Title: Escherichia coli glnA, Glutamine synthetase [P0A9C5]

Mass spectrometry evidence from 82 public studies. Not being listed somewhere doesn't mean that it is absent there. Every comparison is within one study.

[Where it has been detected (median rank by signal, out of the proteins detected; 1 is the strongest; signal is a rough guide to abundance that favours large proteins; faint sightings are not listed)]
- cultured cells (Escherichia coli with Eggerthella lenta) | rank 110 of 1300 (1 study)
- cultured cells (Escherichia coli with Piromyces finnis) | rank 140 of 1600 (1 study)
- cultured cells | rank 170 of 1600 (67 studies, middle half 110 to 240)
- adhered cells | rank 160 of 1000 (1 study)
- biofilm | rank 220 of 2100 (2 studies, 220 to 230)
- cultured cells (Escherichia coli with Escherichia virus T7) | rank 270 of 2700 (1 study)
- cultured cells (Escherichia coli with Escherichia phage hildybeyeler) | rank 430 of 2400 (1 study)
- SNU-C5 cells (Homo sapiens with Escherichia coli) | rank 2600 of 9100 (1 study)

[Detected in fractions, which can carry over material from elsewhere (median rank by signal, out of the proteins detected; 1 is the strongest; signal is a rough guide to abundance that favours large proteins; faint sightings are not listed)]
- cultured cells, membrane vesicles, gradient fraction 2 | rank 16 of 760 (1 study)
- culture medium (Escherichia phage lambda with Escherichia coli) | rank 34 of 1500 (1 study)
- cultured cells, 20S particles | rank 32 of 1100 (1 study)
- cultured cells, soluble fraction | rank 58 of 2100 (1 study)
- cultured cells, soluble high molecular weight fraction | rank 88 of 1800 (1 study)
- cultured cells, 30S ribosomal particles | rank 66 of 1000 (1 study)
- cultured cells, 40S particles | rank 100 of 1000 (1 study)
- cultured cells, protein aggregates | rank 160 of 2400 (1 study)
- cultured cells, membrane vesicles, gradient fraction 3 | rank 150 of 1600 (1 study)
- cultured cells, ribosomes | rank 100 of 660 (1 study)
- cultured cells, extracellular vesicles | rank 120 of 750 (1 study)
- cultured cells, 50S ribosomal particles | rank 130 of 860 (1 study)
- cultured cells, inclusion bodies | rank 190 of 1100 (1 study)
- cultured cells, insoluble fraction | rank 280 of 1900 (3 studies, 260 to 330)
- cultured cells, membranes | rank 460 of 2000 (1 study)

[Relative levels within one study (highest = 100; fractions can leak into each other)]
- fractions of cultured cells: membrane vesicles, gradient fraction 2 100, membrane vesicles, gradient fraction 3 29, membranes 10, membrane vesicles, gradient fraction 11 9, down to membrane vesicles, gradient fraction 6 4
- fractions of cultured cells: Tris-soluble fraction 100, Tris/Triton X-100-soluble fraction 51

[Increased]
- periplasmic hGH production (DsbA signal peptide) vs empty vector — Escherichia coli W3110 Δrha cells carrying a rhamnose-inducible expression vector, grown in LB — 3.2× (n=3)
- periplasmic hGH production (Hbp signal peptide) vs empty vector — Escherichia coli W3110 Δrha cells carrying a rhamnose-inducible expression vector, grown in LB — 2.9× (n=3)
- periplasmic hGH production (OmpA signal peptide) vs empty vector — Escherichia coli W3110 Δrha cells carrying a rhamnose-inducible expression vector, grown in LB — 2.4× (n=3)
- periplasmic hGH production (PhoA signal peptide) vs empty vector — Escherichia coli W3110 Δrha cells carrying a rhamnose-inducible expression vector, grown in LB — 1.6× (n=3)
- early stationary phase vs exponential phase — Escherichia coli K-12 DH5α cells grown in M9LB medium — 2.2× (n=3)
- exponential phase vs lag phase — OOPS interphase (protein-RNA adducts) from UV-cross-linked Escherichia coli K-12 DH5α cells grown in M9LB medium — 2.2× (n=3)
- RNase digestion vs no RNase — OOPS interphase (protein-RNA adducts) from UV-cross-linked Escherichia coli cells — 2.2× (n=4)
- 5x rnpA49 amplification vs rnpA49 parent, both at 40 C — Escherichia coli K-12 MG1655 cultures — 1.4× (n=2)
- K4M-derived strains (cnFDH) vs K4e parent (psFDH), during mevalonate production — formatotrophic engineered Escherichia coli strains carrying a mevalonate pathway plasmid, grown on formate and glucose — 1.6× (n=4)
- K4M* strain vs K4e parental strain, during mevalonate production — engineered formatotrophic Escherichia coli K4 strains carrying the mevalonate pathway plasmid — 1.5× (n=4)
- evolved K4Me2 vs K4e parental strain, during mevalonate production — engineered formatotrophic Escherichia coli K4 strains carrying the mevalonate pathway plasmid — 1.7× (n=4)
- tolC ybjP double deletion vs wild type, exponential phase — Escherichia coli BW25113 cells grown in Mueller Hinton broth, exponential phase — 1.6× (n=3)
- EPEC-0 infection (2 h) vs uninfected — human SNU-C5 colorectal cancer cells — 7.5× (n=2)
- EPEC-1 infection (2 h) vs uninfected — human SNU-C5 colorectal cancer cells — 33× (n=2)
- EPEC-2 infection (2 h) vs uninfected — human SNU-C5 colorectal cancer cells — 23× (n=2)
- EPEC-1 TirAA infection (2 h) vs uninfected — human SNU-C5 colorectal cancer cells — 37× (n=2)

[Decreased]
- pta mutant vs wild type — Escherichia coli cells — 1.6× (n=3)
- editing-deficient IleRS vs wild-type IleRS, both with clpB deletion and norvaline added — Escherichia coli K-12 cells — 1.6× (n=4)
- human serum vs RPMI medium, 2 h — Escherichia coli clinical strain B36 cells — 3.4× (n=6)
- human serum vs RPMI medium, 2 h — Escherichia coli clinical strain MS14384 cells — 2.7× (n=6)
- human serum vs RPMI medium, 2 h — Escherichia coli clinical strain MS14387 cells — 3.6× (n=6)
- rpoB H526Y mutant vs wild type — Escherichia coli MG1655 cultures grown to mid-log phase — 1.7× (n=3)
- nitroxoline-resistant mutant M10 vs wild type — Escherichia coli ATCC 25922 grown to early stationary phase in Mueller-Hinton broth — 1.6× (n=4)
- tusA deletion vs wild type — Escherichia coli BW25113 cells grown anaerobically in LB with nitrate — 1.7× (n=3)
- mnmA deletion vs wild type — Escherichia coli BW25113 cells grown anaerobically in LB with nitrate — 1.9× (n=3)
- strain LY177 vs strain BW25113, both in glucose — Escherichia coli cells grown in M9 minimal medium — 2.5× (n=3)

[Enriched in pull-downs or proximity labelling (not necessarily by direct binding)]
- Ap3A photoaffinity probe with UV vs beads only — streptavidin pull-downs from wild-type Escherichia coli cell lysate — 5.7× (n=3)
- Ap3A photoaffinity probe vs control compound con-1 — streptavidin pull-downs from wild-type Escherichia coli cell lysate — quantified only in Ap3A probe (n=3)
- Ap4A photoaffinity probe with UV vs beads only — streptavidin pull-downs from wild-type Escherichia coli cell lysate — 6.9× (n=3)
- Ap4A photoaffinity probe vs probe with excess unlabeled Ap4A competitor — streptavidin pull-downs from wild-type Escherichia coli cell lysate — 5.1× (n=3)